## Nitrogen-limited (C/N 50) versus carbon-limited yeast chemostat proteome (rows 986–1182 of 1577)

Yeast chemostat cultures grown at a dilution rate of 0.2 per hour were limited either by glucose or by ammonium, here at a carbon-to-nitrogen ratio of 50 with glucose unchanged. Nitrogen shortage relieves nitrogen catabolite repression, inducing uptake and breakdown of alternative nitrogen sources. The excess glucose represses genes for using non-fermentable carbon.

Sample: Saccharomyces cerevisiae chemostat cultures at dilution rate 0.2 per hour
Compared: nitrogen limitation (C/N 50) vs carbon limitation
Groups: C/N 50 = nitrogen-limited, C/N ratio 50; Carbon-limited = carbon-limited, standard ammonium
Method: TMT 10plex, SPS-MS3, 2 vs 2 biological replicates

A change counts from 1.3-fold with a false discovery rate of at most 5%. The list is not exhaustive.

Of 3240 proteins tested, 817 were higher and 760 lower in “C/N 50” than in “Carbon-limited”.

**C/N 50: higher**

| gene | description | factor |
| --- | --- | --- |
| RPL11A | Large ribosomal subunit protein uL5A | 1.7× |
| PTC2 | Protein phosphatase 2C homolog 2 | 1.7× |
| MGS1 | DNA-dependent ATPase MGS1 | 1.7× |
| LAS17 | Proline-rich protein LAS17 | 1.6× |
| ALA1 | Alanine--tRNA ligase, mitochondrial | 1.6× |
| SEC17 | Alpha-soluble NSF attachment protein | 1.6× |
| BAT2 | Branched-chain-amino-acid aminotransferase, cytosolic | 1.6× |
| IRA1 | Inhibitory regulator protein IRA1 | 1.6× |
| CMP2 | Serine/threonine-protein phosphatase 2B catalytic subunit A2 | 1.6× |
| YGR210C | Uncharacterized GTP-binding protein YGR210C | 1.6× |
| CYC7 | Cytochrome c isoform 2 | 1.6× |
| YPR170W-B | V-type proton ATPase subunit f | 1.6× |
| NPR1 | Nitrogen permease reactivator protein | 1.6× |
| AGP1 | General amino acid permease AGP1 | 1.6× |
| PRS3 | Ribose-phosphate pyrophosphokinase 3 | 1.6× |
| TAF5 | SAGA complex/transcription factor TFIID complex subunit TAF5 | 1.6× |
| UBA1 | Ubiquitin-activating enzyme E1 1 | 1.6× |
| GAT1 | Transcriptional regulatory protein GAT1 | 1.6× |
| CRN1 | Coronin-like protein | 1.6× |
| PHO8 | Repressible alkaline phosphatase | 1.6× |
| PEX3 | Peroxisomal biogenesis factor 3 | 1.6× |
| VPS21 | Vacuolar protein sorting-associated protein 21 | 1.6× |
| SES1 | Serine--tRNA ligase, cytoplasmic | 1.6× |
| NAB2 | Nuclear polyadenylated RNA-binding protein NAB2 | 1.6× |
| DUG2 | Probable di- and tripeptidase DUG2 | 1.6× |
| PRP11 | Pre-mRNA-splicing factor PRP11 | 1.6× |
| YPR098C | Uncharacterized mitochondrial outer membrane protein YPR098C | 1.6× |
| HTA1 | Histone H2A.1 | 1.6× |
| UGP1 | UTP--glucose-1-phosphate uridylyltransferase | 1.6× |
| LSB3 | LAS seventeen-binding protein 3 | 1.6× |
| PRS5 | Ribose-phosphate pyrophosphokinase 5 | 1.6× |
| CDC10 | Cell division control protein 10 | 1.6× |
| ATP22 | Mitochondrial translation factor ATP22 | 1.6× |
| SUB2 | ATP-dependent RNA helicase SUB2 | 1.6× |
| PHB1 | Prohibitin-1 | 1.6× |
| ARF2 | ADP-ribosylation factor 2 | 1.6× |
| YOL057W | Probable dipeptidyl peptidase 3 | 1.6× |
| ROX3 | Mediator of RNA polymerase II transcription subunit 19 | 1.6× |
| REG1 | Resistance to glucose repression protein 1 | 1.6× |
| FPR2 | Peptidyl-prolyl cis-trans isomerase FPR2 | 1.6× |
| SIF2 | SIR4-interacting protein SIF2 | 1.6× |
| CYT1 | Cytochrome c1, heme protein, mitochondrial | 1.6× |
| HOM6 | Homoserine dehydrogenase | 1.6× |
| BYE1 | Transcription factor BYE1 | 1.6× |
| ATG22 | Autophagy-related protein 22 | 1.6× |
| MYO5 | Myosin-5 | 1.6× |
| PHO91 | Low-affinity phosphate transporter PHO91 | 1.6× |
| TCB1 | Tricalbin-1 | 1.6× |
| YHR202W | Uncharacterized protein YHR202W | 1.6× |
| VMA8 | V-type proton ATPase subunit D | 1.6× |
| OLA1 | Obg-like ATPase 1 | 1.6× |
| RIM4 | Meiotic activator RIM4 | 1.6× |
| OTU2 | OTU domain-containing protein 2 | 1.6× |
| SMC1 | Structural maintenance of chromosomes protein 1 | 1.6× |
| AHA1 | Hsp90 co-chaperone AHA1 | 1.6× |
| MET12 | Methylenetetrahydrofolate reductase 1 | 1.6× |
| RPC37 | DNA-directed RNA polymerase III subunit RPC5 | 1.6× |
| TCD2 | tRNA threonylcarbamoyladenosine dehydratase 2 | 1.6× |
| KSS1 | Mitogen-activated protein kinase KSS1 | 1.6× |
| SAM50 | Sorting assembly machinery 50 kDa subunit | 1.6× |
| IVY1 | Protein IVY1 | 1.6× |
| SEC27 | Coatomer subunit beta' | 1.6× |
| ACO1 | Aconitate hydratase, mitochondrial | 1.6× |
| AFG3 | Mitochondrial inner membrane m-AAA protease component YTA10 | 1.6× |
| RVS161 | Reduced viability upon starvation protein 161 | 1.6× |
| RPN1 | 26S proteasome regulatory subunit RPN1 | 1.6× |
| ZEO1 | Protein ZEO1 | 1.6× |
| URA3 | Orotidine 5'-phosphate decarboxylase | 1.6× |
| YGR117C | Uncharacterized protein YGR117C | 1.6× |
| LSC2 | Succinate--CoA ligase [ADP-forming] subunit beta, mitochondrial | 1.6× |
| ATG3 | Autophagy-related protein 3 | 1.6× |
| CGI121 | EKC/KEOPS complex subunit CGI121 | 1.6× |
| GDI1 | Rab GDP-dissociation inhibitor | 1.6× |
| MAP2 | Methionine aminopeptidase 2 | 1.6× |
| RCK2 | Serine/threonine-protein kinase RCK2 | 1.6× |
| MMS2 | Ubiquitin-conjugating enzyme variant MMS2 | 1.6× |
| FIS1 | Mitochondrial fission 1 protein | 1.6× |
| IDI1 | Isopentenyl-diphosphate delta-isomerase | 1.6× |
| PRO2 | Gamma-glutamyl phosphate reductase | 1.6× |
| SPC42 | Spindle pole body component SPC42 | 1.6× |
| GCN2 | eIF-2-alpha kinase GCN2 | 1.6× |
| MTF1 | Mitochondrial transcription factor 1 | 1.6× |
| SOG2 | Leucine-rich repeat-containing protein SOG2 | 1.6× |
| EAF5 | Chromatin modification-related protein EAF5 | 1.6× |
| YCF1 | Metal resistance protein YCF1 | 1.5× |
| RCO1 | Transcriptional regulatory protein RCO1 | 1.5× |
| IOC4 | ISWI one complex protein 4 | 1.5× |
| APM3 | AP-3 complex subunit mu | 1.5× |
| YMR099C | Glucose-6-phosphate 1-epimerase | 1.5× |
| YNL320W | Uncharacterized membrane protein YNL320W | 1.5× |
| YFR045W | Uncharacterized mitochondrial carrier YFR045W | 1.5× |
| ERG26 | Sterol-4-alpha-carboxylate 3-dehydrogenase ERG26, decarboxylating | 1.5× |
| MNN9 | Mannan polymerase complexes subunit MNN9 | 1.5× |
| PSR1 | Phosphatase PSR1 | 1.5× |
| CHO2 | Phosphatidylethanolamine N-methyltransferase | 1.5× |
| PRD1 | Saccharolysin | 1.5× |
| KAP95 | Importin subunit beta-1 | 1.5× |
| SHS1 | Seventh homolog of septin 1 | 1.5× |

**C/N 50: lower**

| symbol | description | factor |
| --- | --- | --- |
| DIA4 | Serine--tRNA ligase, mitochondrial | 1.5× |
| GDE1 | Glycerophosphocholine phosphodiesterase GDE1 | 1.5× |
| TIF11 | Eukaryotic translation initiation factor 1A | 1.5× |
| BXI1 | Bax inhibitor 1 | 1.5× |
| TAF12 | SAGA complex/transcription factor TFIID complex subunit TAF12 | 1.5× |
| RPL26A | Large ribosomal subunit protein uL24A | 1.5× |
| RIM2 | Mitochondrial pyrimidine nucleotide transporter RIM2 | 1.5× |
| YDR132C | Uncharacterized protein YDR132C | 1.5× |
| GOS1 | Golgi SNAP receptor complex member 1 | 1.5× |
| MRS6 | Rab proteins geranylgeranyltransferase component A | 1.5× |
| TEF4 | Elongation factor 1-gamma 2 | 1.5× |
| TRI1 | Protein TRI1 | 1.5× |
| MRPL11 | Large ribosomal subunit protein uL10m | 1.5× |
| DOM34 | Protein DOM34 | 1.5× |
| ARO4 | Phospho-2-dehydro-3-deoxyheptonate aldolase, tyrosine-inhibited | 1.5× |
| NAS6 | Probable 26S proteasome regulatory subunit p28 | 1.5× |
| RRP5 | rRNA biogenesis protein RRP5 | 1.5× |
| LSM7 | LSM complex subunit LSM7 | 1.5× |
| ABZ1 | Aminodeoxychorismate synthase | 1.5× |
| RAD9 | DNA repair protein RAD9 | 1.5× |
| KTR1 | Alpha-1,2 mannosyltransferase KTR1 | 1.5× |
| MRPL3 | Large ribosomal subunit protein mL44 | 1.5× |
| ERP2 | Protein ERP2 | 1.5× |
| MRPL9 | Large ribosomal subunit protein uL3m | 1.5× |
| LPP1 | Lipid phosphate phosphatase 1 | 1.5× |
| TEL2 | Telomere length regulation protein TEL2 | 1.5× |
| RPS29B | Small ribosomal subunit protein uS14B | 1.5× |
| RGD1 | RHO GTPase-activating protein RGD1 | 1.5× |
| CCC2 | Copper-transporting ATPase | 1.5× |
| SEC14 | SEC14 cytosolic factor | 1.5× |
| RPL21A | Large ribosomal subunit protein eL21A | 1.5× |
| KIN2 | Serine/threonine-protein kinase KIN2 | 1.5× |
| BET4 | Geranylgeranyl transferase type-2 subunit alpha | 1.5× |
| HSH155 | U2 snRNP component HSH155 | 1.5× |
| THI20 | Hydroxymethylpyrimidine/phosphomethylpyrimidine kinase THI20 | 1.5× |
| MRPS35 | Small ribosomal subunit protein mS45 | 1.5× |
| RCM1 | 25S rRNA (cytosine(2278)-C(5))-methyltransferase | 1.5× |
| RSM23 | Small ribosomal subunit protein mS29 | 1.5× |
| YPR022C | Zinc finger protein YPR022C | 1.5× |
| RAD18 | Postreplication repair E3 ubiquitin-protein ligase RAD18 | 1.5× |
| SNU114 | Pre-mRNA-splicing factor SNU114 | 1.5× |
| MAS1 | Mitochondrial-processing peptidase subunit beta | 1.5× |
| EHD3 | Small ribosomal subunit protein mS47 | 1.5× |
| DAK1 | Dihydroxyacetone kinase 1 | 1.5× |
| MIX23 | Mitochondrial intermembrane space cysteine motif-containing protein MIX23 | 1.5× |
| TOM22 | Mitochondrial import receptor subunit TOM22 | 1.5× |
| SCM4 | Protein SCM4 | 1.5× |
| RPP1 | Ribonuclease P/MRP protein subunit RPP1 | 1.5× |
| ERJ5 | ER-localized J domain-containing protein 5 | 1.5× |
| CDS1 | Phosphatidate cytidylyltransferase | 1.5× |
| RAD14 | DNA repair protein RAD14 | 1.5× |
| GLO1 | Glyoxalase I | 1.5× |
| SRP14 | Signal recognition particle subunit SRP14 | 1.5× |
| GYP7 | GTPase-activating protein GYP7 | 1.5× |
| MSP1 | Outer mitochondrial transmembrane helix translocase | 1.5× |
| GDH3 | NADP-specific glutamate dehydrogenase 2 | 1.5× |
| PRI1 | DNA primase small subunit | 1.5× |
| YLF2 | Obg-like ATPase homolog | 1.5× |
| SLH1 | RQC trigger complex helicase SLH1 | 1.5× |
| MRP17 | Small ribosomal subunit protein bS6m | 1.5× |
| SCO2 | Protein SCO2, mitochondrial | 1.5× |
| YBL029C-A | UPF0768 protein YBL029C-A | 1.5× |
| MRPL35 | Large ribosomal subunit protein mL38 | 1.5× |
| JSN1 | Protein JSN1 | 1.5× |
| PET112 | Glutamyl-tRNA(Gln) amidotransferase subunit B, mitochondrial | 1.5× |
| BCP1 | Protein BCP1 | 1.5× |
| COA1 | Cytochrome c oxidase assembly factor 1 | 1.5× |
| RPF1 | Ribosome production factor 1 | 1.5× |
| COQ1 | Hexaprenyl pyrophosphate synthase, mitochondrial | 1.5× |
| DRN1 | CWF19-like protein DRN1 | 1.5× |
| NCA2 | Nuclear control of ATPase protein 2 | 1.5× |
| RMD9 | RNA-binding protein RMD9, mitochondrial | 1.5× |
| CDC45 | Cell division control protein 45 | 1.5× |
| SDC1 | COMPASS component SDC1 | 1.5× |
| MAM3 | Protein MAM3 | 1.5× |
| DBP10 | ATP-dependent RNA helicase DBP10 | 1.5× |
| ADE57 | Bifunctional purine biosynthetic protein ADE5,7 | 1.4× |
| YKR078W | Uncharacterized protein YKR078W | 1.4× |
| GRX4 | Monothiol glutaredoxin-4 | 1.4× |
| EMC4 | ER membrane protein complex subunit 4 | 1.4× |
| KEL3 | Kelch repeat-containing protein 3 | 1.4× |
| IPP1 | Inorganic pyrophosphatase | 1.4× |
| SFB2 | SED5-binding protein 2 | 1.4× |
| PFK26 | 6-phosphofructo-2-kinase 1 | 1.4× |
| YGR054W | Eukaryotic translation initiation factor 2A | 1.4× |
| SDH7 | Succinate dehydrogenase assembly factor 3, mitochondrial | 1.4× |
| YOR296W | Uncharacterized protein YOR296W | 1.4× |
| FZO1 | Mitofusin FZO1 | 1.4× |
| ILS1 | Isoleucine--tRNA ligase, cytoplasmic | 1.4× |
| CTP1 | Tricarboxylate transport protein | 1.4× |
| IOC3 | ISWI one complex protein 3 | 1.4× |
| GAB1 | GPI transamidase component GAB1 | 1.4× |
| TIF35 | Eukaryotic translation initiation factor 3 subunit G | 1.4× |
| YJL213W | Uncharacterized protein YJL213W | 1.4× |
| IFH1 | Protein IFH1 | 1.4× |
| PET111 | Protein PET111, mitochondrial | 1.4× |
| RIX7 | Ribosome biogenesis ATPase RIX7 | 1.4× |
| HIR3 | Histone transcription regulator 3 | 1.4× |
| POS5 | NADH kinase POS5, mitochondrial | 1.4× |